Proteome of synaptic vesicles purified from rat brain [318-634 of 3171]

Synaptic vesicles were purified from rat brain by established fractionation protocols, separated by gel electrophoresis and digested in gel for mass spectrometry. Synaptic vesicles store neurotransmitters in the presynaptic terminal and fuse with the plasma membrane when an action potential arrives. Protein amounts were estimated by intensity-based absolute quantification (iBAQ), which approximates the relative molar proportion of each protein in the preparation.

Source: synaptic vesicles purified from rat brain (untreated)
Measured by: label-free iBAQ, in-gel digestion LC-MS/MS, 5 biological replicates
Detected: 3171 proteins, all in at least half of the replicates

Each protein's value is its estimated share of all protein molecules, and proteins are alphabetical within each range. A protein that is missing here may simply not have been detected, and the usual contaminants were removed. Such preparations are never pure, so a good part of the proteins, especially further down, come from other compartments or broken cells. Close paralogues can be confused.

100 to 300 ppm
Alpha/beta hydrolase domain-containing protein 17B (Abhd17b); Long-chain-fatty-acid--CoA ligase 6 (Acsl6); Type-1 angiotensin II receptor-associated protein (Agtrap); AP-3 complex subunit delta-1 (Ap3d1); AP-3 complex subunit mu-2 (Ap3m2); Apolipoprotein E (Apoe); ADP-ribosylation factor 1 (Arf1/Arf3); Plasma membrane calcium-transporting ATPase 2 (Atp2b2); Calcium-transporting ATPase type 2C member 1 (Atp2c1); Beclin-1 (Becn1); Myc box-dependent-interacting protein 1 (Bin1); Protein BRICK1 (Brk1); Serine/threonine-protein kinase BRSK2 (Brsk2); Voltage-dependent calcium channel gamma-8 subunit (Cacng8); Calmodulin-3 (Calm3/Calm2/Calm1); Calreticulin (Calr); Calcium/calmodulin-dependent protein kinase type II subunit delta (Camk2d); T-complex protein 1 subunit beta (Cct2); T-complex protein 1 subunit epsilon (Cct5); CD81 antigen (Cd81); Cell death-inducing p53-target protein 1 (Cdip1); CDP-diacylglycerol--inositol 3-phosphatidyltransferase (Cdipt).
Phosphatidate cytidylyltransferase 2 (Cds2); C-type lectin domain family 2 member L (Clec2l); Clathrin heavy chain 1 (Cltc); Clavesin-1 (Clvs1); Carboxypeptidase E (Cpe); Copine-6 (Cpne6); Copine-7 (Cpne7); Cytochrome b5 (Cyb5a); NADH-cytochrome b5 reductase 3 (Cyb5r3); Cytochrome c, somatic (Cycs); Diras2; DnaJ heat shock protein family (Hsp40) member C13 (Dnajc13); Inactive dipeptidyl peptidase 10 (Dpp10); Dihydropyrimidinase-related protein 2 (Dpysl2); Ecm29 proteasome adaptor and scaffold (Ecpas); Elongation factor 1-gamma (Eef1g); EH domain-containing protein 1 (Ehd1); Family with sequence similarity 241 member B, pseudogene 1 (Fam241b); Fatty acid synthase (Fasn); Peptidyl-prolyl cis-trans isomerase FKBP1B (Fkbp1b); Glutamate decarboxylase 1 (Gad1); Glutamate decarboxylase 2 (Gad2).
Glycerophosphodiester phosphodiesterase domain containing 5 (Gdpd5); Glutathione hydrolase 7 (Ggt7); Guanine nucleotide-binding protein G(I)/G(S)/G(T) subunit beta-2 (Gnb2); G-protein coupled receptor 37-like 1 (Gpr37l1); Glycogen synthase kinase-3 beta (Gsk3b); Very-long-chain (3R)-3-hydroxyacyl-CoA dehydratase (Hacd3); Hemoglobin subunit beta-1 (Hbb); E3 ubiquitin-protein ligase HECTD3 (Hectd3); Heterogeneous nuclear ribonucleoprotein A3 (Hnrnpa3); Hippocalcin-like protein 1 (Hpcal1); Heat shock 70 kDa protein 12A (Hspa12a); Endoplasmic reticulum chaperone BiP (Hspa5); Isocitrate dehydrogenase [NADP], mitochondrial (Idh2); IgLON family member 5 (Iglon5); Alpha-internexin (Ina); Voltage-gated potassium channel subunit beta-2 (Kcnab2); GTPase KRas (Kras); LanC-like protein 2 (Lancl2); Ly-6/neurotoxin-like protein 1 (Lynx1); Microtubule-associated protein tau (Mapt); Monoglyceride lipase (Mgll); C-1-tetrahydrofolate synthase, cytoplasmic (Mthfd1).
Serine/threonine-protein kinase mTOR (Mtor); Beta-soluble NSF attachment protein (Napb); N-acyl-phosphatidylethanolamine-hydrolyzing phospholipase D (Napepld); Neutral cholesterol ester hydrolase 1 (Nceh1); Protein NDRG3 (Ndrg3); Neuronal pentraxin-1 (Nptx1); Numb-like protein (Numbl); 6-phosphogluconate dehydrogenase, decarboxylating (Pgd); Membrane-associated progesterone receptor component 2 (Pgrmc2); Phosphatidylinositol 4-kinase type 2-alpha (Pi4k2a); Phosphoinositide 3-kinase regulatory subunit 4 (Pik3r4); Pyruvate kinase PKM (Pkm); 5'-3' exonuclease PLD3 (Pld3); NADPH--cytochrome P450 reductase (Por); Peptidyl-prolyl cis-trans isomerase B (Ppib); Major prion protein (Prnp); Proline-rich transmembrane protein 2 (Prrt2); Peroxiredoxin-like 2A (Prxl2a); Receptor-type tyrosine-protein phosphatase N2 (Ptprn2); Transcriptional activator protein Pur-alpha (Pura); Ras-related protein Rab-26 (Rab26); Ras-related protein Rab-8A (Rab8a).
Ras-related protein Rab-8B (Rab8b); Small ribosomal subunit protein RACK1 (Rack1); NADP-retinol dehydrogenase (Rdh11); Rho-related GTP-binding protein RhoG (Rhog); Large ribosomal subunit protein uL16 (Rpl10); Large ribosomal subunit protein uL5 (Rpl11); Large ribosomal subunit protein eL13 (Rpl13); Large ribosomal subunit protein uL13 (Rpl13a); Large ribosomal subunit protein eL14 (Rpl14); Large ribosomal subunit protein eL20 (Rpl18a); Large ribosomal subunit protein eL19 (Rpl19); Large ribosomal subunit protein eL21 (Rpl21); Large ribosomal subunit protein uL3 (Rpl3); Large ribosomal subunit protein eL30 (Rpl30); Large ribosomal subunit protein uL29 (Rpl35); Large ribosomal subunit protein eL33 (Rpl35a); Large ribosomal subunit protein eL36 (Rpl36); Large ribosomal subunit protein eL6 (Rpl6); Large ribosomal subunit protein uL6 (Rpl9); Large ribosomal subunit protein uL10 (Rplp0); Large ribosomal subunit protein P2 (Rplp2); Small ribosomal subunit protein uS17 (Rps11).
Small ribosomal subunit protein eS12 (Rps12); Small ribosomal subunit protein uS15 (Rps13); Small ribosomal subunit protein uS9 (Rps16); Small ribosomal subunit protein eS17 (Rps17); Small ribosomal subunit protein eS19 (Rps19); Small ribosomal subunit protein eS25 (Rps25); Small ribosomal subunit protein eS26 (Rps26); Small ribosomal subunit protein eS27 (Rps27); Small ribosomal subunit protein eS1 (Rps3a); Small ribosomal subunit protein uS7 (Rps5); Small ribosomal subunit protein eS6 (Rps6); Small ribosomal subunit protein eS7 (Rps7); Small ribosomal subunit protein uS4 (Rps9); Small ribosomal subunit protein uS2 (Rpsa); Phosphatidylinositol-3-phosphatase SAC1 (Sacm1l); SET binding factor 1 (Sbf1); Saccharopine dehydrogenase-like oxidoreductase (Sccpdh); Septin-7 (Septin7); Serine incorporator 1 (Serinc1); Sodium/bile acid cotransporter 4 (Slc10a4); Vesicular acetylcholine transporter (Slc18a3); Sodium/potassium/calcium exchanger 2 (Slc24a2).
Solute carrier family 35 member G2 (Slc35g2); Sodium/hydrogen exchanger 6 (Slc9a6); Sorting nexin-5 (Snx5); Sorting nexin (Snx6); Proto-oncogene tyrosine-protein kinase Src (Src); Synaptogyrin-2 (Syngr2); Synaptojanin-1 (Synj1); T-complex protein 1 subunit alpha (Tcp1); Very-long-chain enoyl-CoA reductase (Tecr); Transmembrane protein 33 (Tmem33); Tmem50b; Thioredoxin-related transmembrane protein 1 (Tmx1); Thioredoxin-related transmembrane protein 2 (Tmx2); Tumor protein D52 (Tpd52); TPD52 like 1 (Tpd52l1); Tubulin polymerization-promoting protein (Tppp); Trafficking protein particle complex subunit 13 (Trappc13); Trafficking protein particle complex subunit 14 (Trappc14); Trafficking protein particle complex subunit 9 (Trappc9); Tetraspanin (Tspan7); Transitional endoplasmic reticulum ATPase (Vcp); Non-selective voltage-gated ion channel VDAC1 (Vdac1).
Vacuolar protein sorting-associated protein 45 (Vps45); Wolframin ER transmembrane glycoprotein (Wfs1).

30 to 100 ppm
A0A140TAA1; Lysophosphatidylserine lipase ABHD12 (Abhd12); Phosphatidylserine lipase ABHD16A (Abhd16a); Abl interactor 1 (Abi1); Acyl-coenzyme A thioesterase 11 (Acot11); Long-chain-fatty-acid--CoA ligase 1 (Acsl1); Actin, alpha skeletal muscle (Acta1/Actc1/Acta2/…); Beta-centractin (Actr1b); ArfGAP with dual PH domains 1 (Adap1); Proteasomal ubiquitin receptor ADRM1 (Adrm1); 1-acylglycerol-3-phosphate O-acyltransferase 3 (Agpat3).
CD166 antigen (Alcam); Aldehyde dehydrogenase family 3 member A2 (Aldh3a2); Annexin (Anxa11); AP-3 complex subunit beta (Ap3b2); Adaptor related protein complex 3 subunit sigma 2 (Ap3s2); Adipocyte plasma membrane-associated protein (Apmap); Actin-related protein 2/3 complex subunit 5 (Arpc5); TMEM9 domain family, member B (Ascl3); Aspartate beta-hydroxylase domain-containing protein 2 (Asphd2); Autophagy-related protein 9A (Atg9a); Sodium/potassium-transporting ATPase subunit beta-2 (Atp1b2).
Beta-secretase 1 (Bace1); Bag2; BAR/IMD domain-containing adapter protein 2 (Baiap2); Bcap31; Serine/threonine-protein kinase BRSK1 (Brsk1); Basigin (Bsg); RCG58016 (C2cd2l); Similar to human chromosome 3 open reading frame 18 (C8h3orf18); Multifunctional protein CAD (Cad); Cell adhesion molecule 4 (Cadm4); Cadherin-13 (Cdh13).
Cyclin-dependent kinase 5 (Cdk5); Cofilin-1 (Cfl1); CDGSH iron-sulfur domain-containing protein 1 (Cisd1); H(+)/Cl(-) exchange transporter 3 (Clcn3); Coronin (Coro2b); Casein kinase I isoform delta (Csnk1d); Casein kinase II subunit alpha (Csnk2a1); Casein kinase II subunit beta (Csnk2b); Cystatin-C (Cst3); Cytochrome b5 type B (Cyb5b); Cyp46a1 protein (Cyp46a1).
Doublecortin-like kinase 1 (Dclk1); Dynactin subunit 2 (Dctn2); Dynactin 3-like 1 (Dctn3); Ddx3y; Probable ATP-dependent RNA helicase DDX6 (Ddx6); Dehydrogenase/reductase 7 (Dhrs7); Dihydrolipoyllysine-residue acetyltransferase component of pyruvate dehydrogenase complex, mitochondrial (Dlat); Dihydrolipoyllysine-residue succinyltransferase component of 2-oxoglutarate dehydrogenase complex, mitochondrial (Dlst); DnaJ heat shock protein family (Hsp40) member B4 (Dnajb4); Cytoplasmic dynein 1 light intermediate chain 2 (Dync1li2); Endonuclease domain containing 1 (Endod1).
Ectonucleotide pyrophosphatase/phosphodiesterase family member 5 (Enpp5); Bifunctional glutamate/proline--tRNA ligase (Eprs1); Endoplasmic reticulum-Golgi intermediate compartment protein (Ergic1); Phenylalanine--tRNA ligase alpha subunit (Farsa); Peptidyl-prolyl cis-trans isomerase (Fkbp2); DOMON domain-containing protein FRRS1L (Frrs1l); Glycerophosphodiester phosphodiesterase 1 (Gde1); Lysophospholipase D GDPD1 (Gdpd1); Guanine nucleotide-binding protein G(i) subunit alpha-2 (Gnai2); Guanine nucleotide-binding protein G(q) subunit alpha (Gnaq); Guanine nucleotide-binding protein subunit gamma (Gng2).
Guanine nucleotide-binding protein subunit gamma (Gng3); Glycerol-3-phosphate dehydrogenase [NAD(+)], cytoplasmic (Gpd1); G protein-coupled receptor, class C, group 5, member B (Gprc5b); Beta-adrenergic receptor kinase 1 (Grk2); Glycogen synthase kinase-3 alpha (Gsk3a); Gstt3; Globin a1 (Hbb-b1); Beta-hexosaminidase subunit beta (Hexb); Heme oxygenase 2 (Hmox2); Heterogeneous nuclear ribonucleoprotein A1 (Hnrnpa1); Heterogeneous nuclear ribonucleoprotein C (Hnrnpc).
Heterogeneous nuclear ribonucleoprotein D0 (Hnrnpd); Very-long-chain 3-oxoacyl-CoA reductase (Hsd17b12); Isocitrate dehydrogenase [NAD] subunit beta, mitochondrial (Idh3B); T-cell immunomodulatory protein (Itfg1); Inositol 1,4,5-trisphosphate-gated calcium channel ITPR1 (Itpr1); Kinesin heavy chain isoform 5C (Kif5c); Endoplasmic reticulum junction formation protein lunapark (Lnpk); Microtubule-associated protein (Map2); Serine/threonine-protein kinase MARK2 (Mark2); Target of rapamycin complex subunit LST8 (Mlst8); Ras-related protein M-Ras (Mras).
N-acetylaspartate synthetase (Nat8l); Neurofibromin (Nf1); Neuroplastin (Nptn); Neuronal pentraxin receptor (Nptxr); Neuritin (Nrn1); 2-oxoglutarate dehydrogenase complex component E1 (Ogdh); Phosphofurin acidic cluster sorting protein 1 (Pacs1); Pcyox1l protein (Pcyox1l); Choline-phosphate cytidylyltransferase B (Pcyt1b); Serine/threonine-protein phosphatase PGAM5, mitochondrial (Pgam5); Phosphorylase b kinase regulatory subunit (Phkb).
Phosphatidylinositol 3-kinase catalytic subunit type 3 (Pik3c3); 85/88 kDa calcium-independent phospholipase A2 (Pla2g6); Peroxiredoxin-1 (Prdx1); Protein kinase C alpha type (Prkca); Phosphoribosyl pyrophosphate synthase-associated protein 2 (Prpsap2); Receptor-type tyrosine-protein phosphatase epsilon (Ptpre); Receptor-type tyrosine-protein phosphatase R (Ptprr); Pyrroline-5-carboxylate reductase 3 (Pycr3); RAB22A, member RAS oncogene family (Rab22a); RAB24, member RAS oncogene family (Rab24); small monomeric GTPase (Rab37).
small monomeric GTPase (Rab9b); Rac family small GTPase 3 (Rac3); Ras-related protein Rap-1A (Rap1a); Ras-related protein Rap-2b (Rap2b); Receptor expression-enhancing protein (Reep1); Receptor expression-enhancing protein (Reep2); Rho family-interacting cell polarization regulator 2 (Ripor2); Large ribosomal subunit protein eL15 (Rpl15); Large ribosomal subunit protein uL14 (Rpl23); Large ribosomal subunit protein uL24 (Rpl26); Large ribosomal subunit protein uL15 (Rpl27a).
Large ribosomal subunit protein eL28 (Rpl28); Large ribosomal subunit protein eL31 (Rpl31); Large ribosomal subunit protein eL32 (Rpl32); Large ribosomal subunit protein eL38 (Rpl38); Large ribosomal subunit protein uL18 (Rpl5); Small ribosomal subunit protein eS10 (Rps10); Small ribosomal subunit protein uS8 (Rps15a); Small ribosomal subunit protein uS5 (Rps2); RAS related 2 (Rras2); RNA-splicing ligase RtcB homolog (Rtcb); Ryanodine receptor 2 (Ryr2).
Secretory carrier-associated membrane protein (Scamp2); SCY1-like protein 2 (Scyl2); Septin-5 (Septin5); NAD-dependent protein deacetylase sirtuin-2 (Sirt2); Solute carrier family 22 member 17 (Slc22a17); Solute carrier family 2, facilitated glucose transporter member 3 (Slc2a3); High affinity choline transporter 1 (Slc5a7); Stannin (Snn); Sorting nexin-1 (Snx1); Spectrin alpha chain, non-erythrocytic 1 (Sptan1); Syntaxin 16 (Stx16).
Syntaxin-binding protein 5 (Stxbp5); Synaptic vesicle 2-related protein (Svop); Protein THEM6 (Them6); Transmembrane protein 243 (Tmem243); Novel acetylcholine receptor chaperone (Tmem35a); Thioredoxin-related transmembrane protein 4 (Tmx4); Tenascin-R (Tnr); Protein tweety homolog 1 (Ttyh1); Tubb4a; Tubulin gamma-1 chain (Tubg1); UTP--glucose-1-phosphate uridylyltransferase (Ugp2).
UV radiation resistance associated (Uvrag); Non-selective voltage-gated ion channel VDAC2 (Vdac2); von Willebrand factor A domain containing 5B1 (Vwa5b1); WD repeat-containing protein 37 (Wdr37); 14-3-3 protein epsilon (Ywhae); 14-3-3 protein zeta/delta (Ywhaz); Zinc finger ZZ-type and EF-hand domain containing 1 (Zzef1).